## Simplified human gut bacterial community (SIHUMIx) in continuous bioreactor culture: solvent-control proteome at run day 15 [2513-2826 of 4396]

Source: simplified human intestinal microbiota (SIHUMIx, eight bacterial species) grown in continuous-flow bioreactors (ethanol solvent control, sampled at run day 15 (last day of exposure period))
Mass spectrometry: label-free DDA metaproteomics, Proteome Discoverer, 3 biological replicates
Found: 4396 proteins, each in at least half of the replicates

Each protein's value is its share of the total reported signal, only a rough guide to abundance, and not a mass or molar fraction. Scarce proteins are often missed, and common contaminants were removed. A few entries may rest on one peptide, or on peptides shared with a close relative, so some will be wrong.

rank	id	name	organism	abundance (ppm)
2513	BT_4625	Site-specific DNA-methyltransferase (adenine-specific) OS	Bacteroides thetaiotaomicron	18
2514	A0A6P1YUD0	Serine hydrolase OS		18
2515	nadK	NAD kinase	Bacteroides thetaiotaomicron	18
2516	BT_4715	Non-specific DNA-binding protein Dps OS	Bacteroides thetaiotaomicron	18
2517	CLP_2789	Phosphoribosylformylglycinamidine synthase OS	Clostridium butyricum	18
2518	BT_2042	tRNA and rRNA cytosine-C5-methylase OS	Bacteroides thetaiotaomicron	18
2519	BT_4252	Glycosyl hydrolase family 109 protein 2	Bacteroides thetaiotaomicron	18
2520	A0A6P1Z7R3	SEC-C domain-containing protein OS		18
2521	BT_1234	Cyclic nucleotide-binding domain-containing protein	Bacteroides thetaiotaomicron	18
2522	BT_2213	DUF4350 domain-containing protein OS	Bacteroides thetaiotaomicron	18
2523	ANACAC_01693	Repeat protein OS	Anaerostipes caccae	18
2524	rplO	50S ribosomal protein L15 OS	Anaerostipes caccae	18
2525	A0A6P1Z939	Uncharacterized protein OS		18
2526	BT_2385	23S rRNA (Adenine(2030)-N(6))-methyltransferase RlmJ	Bacteroides thetaiotaomicron	18
2527	BT_4562	Uncharacterized protein	Bacteroides thetaiotaomicron	18
2528	BT_0243	1-acyl-sn-glycerol-3-phosphate acyltransferase OS	Bacteroides thetaiotaomicron	18
2529	pyk	Pyruvate kinase OS	Thomasclavelia ramosa	18
2530	BT_1052	Putative anti-sigma factor OS	Bacteroides thetaiotaomicron	18
2531	uxaC	Uronate isomerase OS	Clostridium butyricum	18
2532	eda	KHG/KDPG aldolase	Escherichia coli	18
2533	BT_0980	Putative pectate lyase OS	Bacteroides thetaiotaomicron	18
2534	A0A6P1Z0R1	Carbohydrate ABC transporter permease OS		18
2535	BT_3890	Exodeoxyribonuclease 7 large subunit OS	Bacteroides thetaiotaomicron	18
2536	BT_4178	Two-component system sensor histidine kinase/response regulator, hybrid (One-component system) OS	Bacteroides thetaiotaomicron	18
2537	rplD	50S ribosomal protein L4 OS	Clostridium butyricum	18
2538	ispD	2-C-methyl-D-erythritol 4-phosphate cytidylyltransferase	Bacteroides thetaiotaomicron	18
2539	gatA	Glutamyl-tRNA(Gln) amidotransferase subunit A OS	Clostridium butyricum	18
2540	rpsQ	30S ribosomal protein S17 OS	Thomasclavelia ramosa	18
2541	A0A6P1Z2R4	Phosphoribosyl pyrophosphate synthase OS		18
2542	BT_3979	Putative methyltransferase OS	Bacteroides thetaiotaomicron	17
2543	kbp	Potassium binding protein Kbp	Escherichia coli	17
2544	CLP_0700	ABC transporter, ATP-binding protein OS	Clostridium butyricum	17
2545	tig	Trigger factor OS	Thomasclavelia ramosa	17
2546	BT_4172	Concanavalin A-like lectin/glucanase OS	Bacteroides thetaiotaomicron	17
2547	pta	Phosphate acetyltransferase OS	Anaerostipes caccae	17
2548	A0A6P1Z6C2	Non-specific serine/threonine protein kinase OS		17
2549	BT_4208	Phosphohydrolase OS	Bacteroides thetaiotaomicron	17
2550	BT_2433	Two-component system response regulator OS	Bacteroides thetaiotaomicron	17
2551	A0A6P1YYE1	Translation initiation factor IF-2 OS		17
2552	ssnA	Putative aminohydrolase SsnA	Escherichia coli	17
2553	BT_2806	SusD homolog OS	Bacteroides thetaiotaomicron	17
2554	BT_0688	cAMP-binding domain (Catabolite gene activator) transcriptional regulator OS	Bacteroides thetaiotaomicron	17
2555	typA	GTP-binding protein TypA/BipA OS	Clostridium butyricum	17
2556	ftsZ	Cell division protein FtsZ OS	Clostridium butyricum	17
2557	BT_0299	Cation efflux system (AcrB/AcrD/AcrF family) OS	Bacteroides thetaiotaomicron	17
2558	BT_0961	Putative TonB-dependent outer membrane receptor OS	Bacteroides thetaiotaomicron	17
2559	BT_2569	RNA polymerase ECF-type sigma factor OS	Bacteroides thetaiotaomicron	17
2560	deoB	Phosphopentomutase	Escherichia coli	17
2561	BT_3474	SusD homolog OS	Bacteroides thetaiotaomicron	17
2562	susR	Regulatory protein SusR OS	Bacteroides thetaiotaomicron	17
2563	BT_3496	DUF4973 domain-containing protein	Bacteroides thetaiotaomicron	17
2564	BT_1633	Mannose-1-phosphate guanyltransferase OS	Bacteroides thetaiotaomicron	17
2565	BT_1904	Transcriptional regulator, AraC-type OS	Bacteroides thetaiotaomicron	17
2566	BT_3163	Alpha-glucosidase, putative OS	Bacteroides thetaiotaomicron	17
2567	A0A6P1Z745	Copper-exporting P-type ATPase OS		17
2568	rpmD	50S ribosomal protein L30 OS	Anaerostipes caccae	17
2569	hdeB	Acid stress chaperone HdeB	Escherichia coli	17
2570	ntpA	V-type ATP synthase alpha chain OS	Clostridium butyricum	17
2571	BT_2744	Acetyltransferase OS	Bacteroides thetaiotaomicron	17
2572	A0A6P1Z675	Peptidase OS		17
2573	BT_3215	Uncharacterized protein	Bacteroides thetaiotaomicron	17
2574	arcA	Aerobic respiration control protein ArcA	Escherichia coli	17
2575	gatB	Aspartyl/glutamyl-tRNA(Asn/Gln) amidotransferase subunit B OS	Clostridium butyricum	17
2576	ftsZ	Cell division protein FtsZ	Escherichia coli	17
2577	rpsD	30S ribosomal protein S4 OS	Thomasclavelia ramosa	17
2578	BT_1073	DUF4136 domain-containing protein OS	Bacteroides thetaiotaomicron	17
2579	rnfB	Ion-translocating oxidoreductase complex subunit B OS	Bacteroides thetaiotaomicron	17
2580	A0A6P1Z4Y1	AAA family ATPase OS		17
2581	coaD	Phosphopantetheine adenylyltransferase	Bacteroides thetaiotaomicron	16
2582	BT_0532	Anthranilate synthase component I OS	Bacteroides thetaiotaomicron	16
2583	BT_2436	Putative secreted tripeptidyl aminopeptidase OS	Bacteroides thetaiotaomicron	16
2584	A0A6P1Z6U2	Uncharacterized protein OS		16
2585	A0A6P1Z248	4Fe-4S dicluster domain-containing protein OS		16
2586	BT_4214	Hydrolase of the alpha/beta superfamily OS	Bacteroides thetaiotaomicron	16
2587	BT_1411	Methylated-DNA--protein-cysteine methyltransferase OS	Bacteroides thetaiotaomicron	16
2588	BT_2098	Fe3+ ABC transporter, periplasmic iron-binding protein OS	Bacteroides thetaiotaomicron	16
2589	BT_0928	Two-component system response regulator OS	Bacteroides thetaiotaomicron	16
2590	rplK	50S ribosomal protein L11 OS	Anaerostipes caccae	16
2591	lpxK	Tetraacyldisaccharide 4'-kinase	Bacteroides thetaiotaomicron	16
2592	tdcF	Putative reactive intermediate deaminase TdcF	Escherichia coli	16
2593	serC	Phosphoserine aminotransferase	Escherichia coli	16
2594	treB	PTS system trehalose-specific EIIBC component	Escherichia coli	16
2595	A0A6P1ZA84	Sugar kinase OS		16
2596	BT_4359	Alpha-N-acetylglucosaminidase OS	Bacteroides thetaiotaomicron	16
2597	pepT	Tripeptide aminopeptidase OS	Thomasclavelia ramosa	16
2598	ANACAC_02075	RHS repeat-associated core domain protein OS	Anaerostipes caccae	16
2599	BT_1382	Putative protease OS	Bacteroides thetaiotaomicron	16
2600	BT_0889	DNA polymerase III-like, delta subunit OS	Bacteroides thetaiotaomicron	16
2601	BT_4250	RNA polymerase ECF-type sigma factor OS	Bacteroides thetaiotaomicron	16
2602	rpsC	30S ribosomal protein S3 OS	Thomasclavelia ramosa	16
2603	A0A6P1Z5X6	dTDP-4-dehydrorhamnose 3,5-epimerase OS		16
2604	A0A6P1Z0X4	V-type ATP synthase subunit K OS		16
2605	A0A6P1YVB6	DUF4445 domain-containing protein OS		16
2606	A0A6P1Z4C4	ATP-dependent Clp protease ATP-binding subunit ClpX OS		16
2607	adk	Adenylate kinase OS	Anaerostipes caccae	16
2608	nfsB	Oxygen-insensitive NAD(P)H nitroreductase	Escherichia coli	16
2609	A0A6P1Z6C4	Glycine--tRNA ligase OS		16
2610	BT_4316	Putative lipoprotein OS	Bacteroides thetaiotaomicron	16
2611	rpsO	Small ribosomal subunit protein uS15	Escherichia coli	16
2612	BT_4004	Lipid-A-disaccharide synthase OS	Bacteroides thetaiotaomicron	16
2613	moaB	Molybdenum cofactor biosynthesis protein B	Escherichia coli	16
2614	A0A6P1Z4N9	Iron-sulfur cluster carrier protein OS		16
2615	lipB	Octanoyltransferase	Bacteroides thetaiotaomicron	16
2616	nuoB	NADH-quinone oxidoreductase subunit B	Bacteroides thetaiotaomicron	16
2617	sucD	Succinate--CoA ligase [ADP-forming] subunit alpha	Escherichia coli	16
2618	A0A6P1Z857	BMP family ABC transporter substrate-binding protein OS		16
2619	A0A6P1YUW6	Alanine--tRNA ligase OS		16
2620	A0A6P1Z760	UDP-N-acetylglucosamine pyrophosphorylase OS		16
2621	BT_3566	Glycoamylase domain-containing protein OS	Bacteroides thetaiotaomicron	16
2622	ispE	4-diphosphocytidyl-2-C-methyl-D-erythritol kinase	Bacteroides thetaiotaomicron	16
2623	CLORAM_02326	ROK family protein OS	Thomasclavelia ramosa	16
2624	A0A6P1YZJ1	Carbohydrate kinase OS		16
2625	A0A6P1YZJ0	Uncharacterized protein OS		16
2626	A0A6P1Z3Y4	Homoserine dehydrogenase OS		16
2627	BT_2894	SusC homolog OS	Bacteroides thetaiotaomicron	16
2628	BT_1676	dTTP/UTP pyrophosphatase	Bacteroides thetaiotaomicron	16
2629	A0A6P1Z6S3	ABC transporter permease OS		16
2630	BT_4418	Cell division protein ZapA	Bacteroides thetaiotaomicron	16
2631	BT_4500	Fimbrillin family protein	Bacteroides thetaiotaomicron	15
2632	ANACAC_01052	Transketolase, thiamine diphosphate binding domain protein OS	Anaerostipes caccae	15
2633	BT_1742	Carbon starvation protein A OS	Bacteroides thetaiotaomicron	15
2634	BT_3525	Beta-galactosidase	Bacteroides thetaiotaomicron	15
2635	malP	Maltodextrin phosphorylase	Escherichia coli	15
2636	A0A6P1YW76	Glycerol dehydrogenase OS		15
2637	ANACAC_00028	UPF0145 protein ANACAC_00028 OS	Anaerostipes caccae	15
2638	A0A6P1YZT6	Threonine synthase OS		15
2639	CLORAM_02074	Beta-N-acetylhexosaminidase OS	Thomasclavelia ramosa	15
2640	A0A6P1Z4F9	FGGY-family carbohydrate kinase OS		15
2641	spoVG	Putative septation protein SpoVG OS	Anaerostipes caccae	15
2642	BT_0921	Translocation and assembly module TamB C-terminal domain-containing protein	Bacteroides thetaiotaomicron	15
2643	BT_1810	GAF domain-containing protein OS	Bacteroides thetaiotaomicron	15
2644	CLP_1722	Glycoside Hydrolase Family 28 OS	Clostridium butyricum	15
2645	A0A6P1YVN3	NimC/NimA family protein OS		15
2646	BT_4488	DNA-(apurinic or apyrimidinic site) lyase OS	Bacteroides thetaiotaomicron	15
2647	BT_3803	Putative zinc protease OS	Bacteroides thetaiotaomicron	15
2648	A0A6P1Z218	ATP-dependent 6-phosphofructokinase OS		15
2649	BT_3102	SusD homolog OS	Bacteroides thetaiotaomicron	15
2650	BT_3991	Putative alpha-1,2-mannosidase OS	Bacteroides thetaiotaomicron	15
2651	BT_4593	YbbR-like domain-containing protein	Bacteroides thetaiotaomicron	15
2652	rplE	50S ribosomal protein L5 OS	Thomasclavelia ramosa	15
2653	BT_2018	Phosphoesterase OS	Bacteroides thetaiotaomicron	15
2654	CLP_0997	Aminotransferase OS	Clostridium butyricum	15
2655	trpD	Anthranilate phosphoribosyltransferase	Bacteroides thetaiotaomicron	15
2656	A0A6P1Z8Z8	Histone OS		15
2657	hisF	Imidazole glycerol phosphate synthase subunit HisF	Bacteroides thetaiotaomicron	15
2658	BT_2947	Glycoside transferase family 2 OS	Bacteroides thetaiotaomicron	15
2659	fucO	Lactaldehyde reductase	Escherichia coli	15
2660	BT_3769	DUF4890 domain-containing protein	Bacteroides thetaiotaomicron	15
2661	A0A6P1YW68	Putative selenate reductase subunit YgfK OS		15
2662	BT_1551	Peptidase M1A and M12B OS	Bacteroides thetaiotaomicron	15
2663	A0A6P1YYV4	Acyl carrier protein OS		15
2664	tdk	Thymidine kinase	Bacteroides thetaiotaomicron	15
2665	CLP_3198	Transketolase, pyridine binding subunit OS	Clostridium butyricum	15
2666	ANACAC_01159	ErfK/YbiS/YcfS/YnhG	Anaerostipes caccae	15
2667	thrC	Threonine synthase OS	Thomasclavelia ramosa	15
2668	A0A6P1Z579	50S ribosomal protein L31 OS		15
2669	A0A6P1Z5G6	Meso-diaminopimelate D-dehydrogenase OS		15
2670	BT_2851	Alpha-galactosidase OS	Bacteroides thetaiotaomicron	15
2671	mreB	Cell shape-determining protein MreB	Escherichia coli	15
2672	BT_2579	DUF2971 domain-containing protein	Bacteroides thetaiotaomicron	15
2673	BT_3893	DUF975 family protein	Bacteroides thetaiotaomicron	15
2674	BT_1316	Putative NADH dehydrogenase/NAD(P)H nitroreductase OS	Bacteroides thetaiotaomicron	15
2675	CLP_0647	PTS system, mannose/fructose/sorbose family OS	Clostridium butyricum	15
2676	BT_3712	Pseudouridine synthase OS	Bacteroides thetaiotaomicron	15
2677	BT_2139	DUF1016 domain-containing protein	Bacteroides thetaiotaomicron	15
2678	A0A6P1Z871	Spo0A_C domain-containing protein OS		15
2679	CLP_0584	Desulfoferrodoxin OS	Clostridium butyricum	15
2680	fumB	Fumarate hydratase class I, anaerobic	Escherichia coli	15
2681	groS	10 kDa chaperonin OS	Thomasclavelia ramosa	15
2682	pncB	Nicotinate phosphoribosyltransferase OS	Bacteroides thetaiotaomicron	15
2683	buk	Probable butyrate kinase	Bacteroides thetaiotaomicron	15
2684	BT_0125	NADH:ubiquinone oxidoreductase subunit OS	Bacteroides thetaiotaomicron	14
2685	BT_1938	Putative lipoprotein OS	Bacteroides thetaiotaomicron	14
2686	der	GTPase Der	Escherichia coli	14
2687	CLORAM_02888	Diguanylate cyclase (GGDEF) domain protein OS	Thomasclavelia ramosa	14
2688	BT_2412	Putative collagenase OS	Bacteroides thetaiotaomicron	14
2689	yajQ	Nucleotide-binding protein YajQ	Escherichia coli	14
2690	rplF	50S ribosomal protein L6 OS	Thomasclavelia ramosa	14
2691	A0A6P1Z650	Xylulose kinase OS		14
2692	bamA	Outer membrane protein assembly factor BamA	Escherichia coli	14
2693	BT_2440	5'-nucleotidase OS	Bacteroides thetaiotaomicron	14
2694	BT_2498	Putative outer membrane efflux protein OS	Bacteroides thetaiotaomicron	14
2695	ptsH	Phosphocarrier protein HPr	Escherichia coli	14
2696	BT_3210	Cell division protein FtsX OS	Bacteroides thetaiotaomicron	14
2697	trxA	Thioredoxin 1	Escherichia coli	14
2698	BT_2164	MarR family transcriptional regulator OS	Bacteroides thetaiotaomicron	14
2699	sucB	Dihydrolipoyllysine-residue succinyltransferase component of 2-oxoglutarate dehydrogenase complex	Escherichia coli	14
2700	BT_1396	Transcription regulator, AraC family OS	Bacteroides thetaiotaomicron	14
2701	A0A6P1Z4P9	RidA family protein OS		14
2702	BT_3375	Aspartate aminotransferase OS	Bacteroides thetaiotaomicron	14
2703	atpD	ATP synthase subunit beta OS	Clostridium butyricum	14
2704	BT_2096	Putative transcriptional regulator OS	Bacteroides thetaiotaomicron	14
2705	atpH	ATP synthase subunit delta	Escherichia coli	14
2706	BT_0300	Cation efflux system (AcrB/AcrD/AcrF family) OS	Bacteroides thetaiotaomicron	14
2707	BT_3711	PASTA domain-containing protein	Bacteroides thetaiotaomicron	14
2708	A0A6P1YVG1	50S ribosomal protein L21 OS		14
2709	dacA	Diadenylate cyclase OS	Bacteroides thetaiotaomicron	14
2710	BT_3203	Lipoprotein	Bacteroides thetaiotaomicron	14
2711	rhaM	L-rhamnose mutarotase	Bacteroides thetaiotaomicron	14
2712	ppiB	Peptidyl-prolyl cis-trans isomerase B	Escherichia coli	14
2713	BT_0363	SusD homolog OS	Bacteroides thetaiotaomicron	14
2714	BT_3508	TonB-dependent Receptor Plug Domain	Bacteroides thetaiotaomicron	14
2715	ANACAC_00130	Lipoprotein	Anaerostipes caccae	14
2716	BT_1074	OMP_b-brl domain-containing protein OS	Bacteroides thetaiotaomicron	14
2717	fabZ	3-hydroxyacyl-[acyl-carrier-protein] dehydratase FabZ	Escherichia coli	14
2718	argG	Argininosuccinate synthase OS	Thomasclavelia ramosa	14
2719	BT_2807	Glycoside hydrolase, family 35 OS	Bacteroides thetaiotaomicron	14
2720	A0A6P1YYN0	Aldehyde-alcohol dehydrogenase OS		14
2721	xylF	D-xylose-binding periplasmic protein	Escherichia coli	14
2722	rplO	50S ribosomal protein L15 OS	Thomasclavelia ramosa	14
2723	BT_0926	ABC-type transport, permease protein OS	Bacteroides thetaiotaomicron	14
2724	BT_3327	ATP-dependent DNA helicase recG OS	Bacteroides thetaiotaomicron	14
2725	luxS	S-ribosylhomocysteine lyase	Escherichia coli	14
2726	gpmI	2,3-bisphosphoglycerate-independent phosphoglycerate mutase OS	Anaerostipes caccae	14
2727	yfcZ	UPF0381 protein YfcZ	Escherichia coli	14
2728	BT_4399	Lactonase family protein	Bacteroides thetaiotaomicron	14
2729	BT_1349	dTDP-4-dehydrorhamnose epimerase-like protein OS	Bacteroides thetaiotaomicron	14
2730	BT_2560	SusC homolog OS	Bacteroides thetaiotaomicron	14
2731	rpmB	50S ribosomal protein L28 OS	Anaerostipes caccae	14
2732	ssb	Single-stranded DNA-binding protein	Escherichia coli	14
2733	A0A6P1YYC5	Imidazolonepropionase OS		14
2734	A0A6P1Z344	O-acetylhomoserine aminocarboxypropyltransferase/cysteine synthase OS		14
2735	BT_0819	DUF6965 domain-containing protein	Bacteroides thetaiotaomicron	14
2736	astD	N-succinylglutamate 5-semialdehyde dehydrogenase	Escherichia coli	14
2737	rplP	50S ribosomal protein L16 OS	Clostridium butyricum	14
2738	pfkA	ATP-dependent 6-phosphofructokinase OS	Clostridium butyricum	14
2739	BT_2253	Putative outer membrane protein TolC OS	Bacteroides thetaiotaomicron	14
2740	BT_1587	GCN5-related N-acetyltransferase OS	Bacteroides thetaiotaomicron	14
2741	BT_2095	Putative surface layer protein OS	Bacteroides thetaiotaomicron	13
2742	BT_3577	Putative protease OS	Bacteroides thetaiotaomicron	13
2743	rpsR	Small ribosomal subunit protein bS18	Escherichia coli	13
2744	secA	Protein translocase subunit SecA	Escherichia coli	13
2745	kdsA	2-dehydro-3-deoxyphosphooctonate aldolase	Escherichia coli	13
2746	tyrS	Tyrosine--tRNA ligase OS	Clostridium butyricum	13
2747	BT_3951	Transcriptional regulator OS	Bacteroides thetaiotaomicron	13
2748	CLP_2823	Phosphoenolpyruvate carboxykinase	Clostridium butyricum	13
2749	A0A6P1Z4Q1	Beta sliding clamp OS		13
2750	BT_4347	RNA polymerase ECF-type sigma factor OS	Bacteroides thetaiotaomicron	13
2751	BT_4657	Heparinase III protein OS	Bacteroides thetaiotaomicron	13
2752	BT_0826	Putative FHA domain protein OS	Bacteroides thetaiotaomicron	13
2753	BT_3021	DUF2264 domain-containing protein	Bacteroides thetaiotaomicron	13
2754	CLP_2245	FAD linked oxidase domain protein OS	Clostridium butyricum	13
2755	BT_0176	DUF4375 domain-containing protein OS	Bacteroides thetaiotaomicron	13
2756	BT_1353	Glycoside transferase family 2 OS	Bacteroides thetaiotaomicron	13
2757	BT_2824	Beta-glucanase OS	Bacteroides thetaiotaomicron	13
2758	BT_2507	Uncharacterized protein	Bacteroides thetaiotaomicron	13
2759	ileS	Isoleucine--tRNA ligase	Escherichia coli	13
2760	rpsT	Small ribosomal subunit protein bS20	Escherichia coli	13
2761	BT_3563	Putative endonuclease OS	Bacteroides thetaiotaomicron	13
2762	BT_4222	Putative cell filamentation protein Fic-related protein OS	Bacteroides thetaiotaomicron	13
2763	A0A6P1Z337	Cell division ATP-binding protein FtsE OS		13
2764	ackA	Acetate kinase OS	Anaerostipes caccae	13
2765	CLORAM_01477	Phosphate propanoyltransferase OS	Thomasclavelia ramosa	13
2766	A0A6P1YZA0	DNA-directed RNA polymerase subunit omega OS		13
2767	BT_1327	Putative alkaline phosphatase OS	Bacteroides thetaiotaomicron	13
2768	pfkA	ATP-dependent 6-phosphofructokinase OS	Anaerostipes caccae	13
2769	BT_0526	Asparaginase OS	Bacteroides thetaiotaomicron	13
2770	rpsS	30S ribosomal protein S19 OS	Anaerostipes caccae	13
2771	BT_4096	Lipolytic enzyme, G-D-S-L family OS	Bacteroides thetaiotaomicron	13
2772	BT_4083	DUF4361 domain-containing protein	Bacteroides thetaiotaomicron	13
2773	A0A6P1Z3A2	Transporter OS		13
2774	efp	Elongation factor P	Escherichia coli	13
2775	BT_1320	Phosphate-specific transport system accessory protein PhoU OS	Bacteroides thetaiotaomicron	13
2776	CLP_0005	Cell wall binding repeat protein OS	Clostridium butyricum	13
2777	ANACAC_03697	DUF4366 domain-containing protein	Anaerostipes caccae	13
2778	BT_4349	Periplasmic heavy metal sensor	Bacteroides thetaiotaomicron	13
2779	BT_3349	Endo-4-O-sulfatase	Bacteroides thetaiotaomicron	13
2780	fabA	3-hydroxydecanoyl-[acyl-carrier-protein] dehydratase	Escherichia coli	13
2781	ANACAC_00494	Kinase, PfkB family OS	Anaerostipes caccae	13
2782	glgC	Glucose-1-phosphate adenylyltransferase OS	Thomasclavelia ramosa	13
2783	hisC	Histidinol-phosphate aminotransferase	Escherichia coli	13
2784	BT_3071	Thioesterase family-like protein OS	Bacteroides thetaiotaomicron	13
2785	A0A6P1Z8W0	Uncharacterized protein OS		13
2786	ackA	Acetate kinase OS	Clostridium butyricum	13
2787	BT_0755	SusD homolog OS	Bacteroides thetaiotaomicron	13
2788	ANACAC_01356	Aspartate kinase OS	Anaerostipes caccae	13
2789	BT_4420	SGL domain-containing protein OS	Bacteroides thetaiotaomicron	13
2790	alaS	Alanine--tRNA ligase OS	Clostridium butyricum	13
2791	A0A6P1YUU1	Cobyric acid synthase OS		13
2792	groS	10 kDa chaperonin OS	Anaerostipes caccae	13
2793	BT_0809	Putative lipoprotein OS	Bacteroides thetaiotaomicron	13
2794	ackA	Acetate kinase OS	Thomasclavelia ramosa	13
2795	rsmA	Ribosomal RNA small subunit methyltransferase A	Bacteroides thetaiotaomicron	13
2796	lgt	Phosphatidylglycerol--prolipoprotein diacylglyceryl transferase	Bacteroides thetaiotaomicron	13
2797	uspE	Universal stress protein E	Escherichia coli	13
2798	galU	UTP--glucose-1-phosphate uridylyltransferase	Escherichia coli	12
2799	BT_3473	DUF4973 domain-containing protein	Bacteroides thetaiotaomicron	12
2800	BT_3696	FeS_assembly_P domain-containing protein OS	Bacteroides thetaiotaomicron	12
2801	CLP_2393	Oligopeptide transport ATP-binding protein AppF OS	Clostridium butyricum	12
2802	narH	Respiratory nitrate reductase 1 beta chain	Escherichia coli	12
2803	BT_0721	DNA repair and recombination protein, putative helicase OS	Bacteroides thetaiotaomicron	12
2804	BT_0151	DUF2007 domain-containing protein OS	Bacteroides thetaiotaomicron	12
2805	A0A6P1Z4N4			12
2806	gyrA	DNA gyrase subunit A	Escherichia coli	12
2807	BT_2012	ATP-binding protein	Bacteroides thetaiotaomicron	12
2808	recA	Protein RecA OS	Clostridium butyricum	12
2809	csrA	Carbon storage regulator	Escherichia coli	12
2810	A0A6P1Z512	Adenylosuccinate synthetase OS		12
2811	A0A6P1Z9H5	Aspartate-semialdehyde dehydrogenase OS		12
2812	BT_1594	Putative ferredoxin OS	Bacteroides thetaiotaomicron	12
2813	BT_0287	Putative biopolymer transmembrane protein OS	Bacteroides thetaiotaomicron	12
2814	BT_4531	ABC-three component systems C-terminal domain-containing protein	Bacteroides thetaiotaomicron	12
2815	BT_3343	Putative phenylacetic acid degradation protein OS	Bacteroides thetaiotaomicron	12
2816	BT_0362	SusC homolog OS	Bacteroides thetaiotaomicron	12
2817	BT_3476	IPT/TIG domain-containing protein OS	Bacteroides thetaiotaomicron	12
2818	BT_3188	Uncharacterized protein	Bacteroides thetaiotaomicron	12
2819	A0A6P1YXT2	YddF family protein OS		12
2820	gpmI	2,3-bisphosphoglycerate-independent phosphoglycerate mutase OS	Clostridium butyricum	12
2821	BT_1898	DUF3137 domain-containing protein	Bacteroides thetaiotaomicron	12
2822	A0A6P1Z1W1	GatB/YqeY domain-containing protein OS		12
2823	BT_3936	Prephenate dehydratase OS	Bacteroides thetaiotaomicron	12
2824	BT_1072	DUF4251 domain-containing protein	Bacteroides thetaiotaomicron	12
2825	BT_1596	Delta 4,5-hexuronate-2-O-sulfatase	Bacteroides thetaiotaomicron	12
2826	BT_0442	Glycerophosphoryl diester phosphodiesterase OS	Bacteroides thetaiotaomicron	12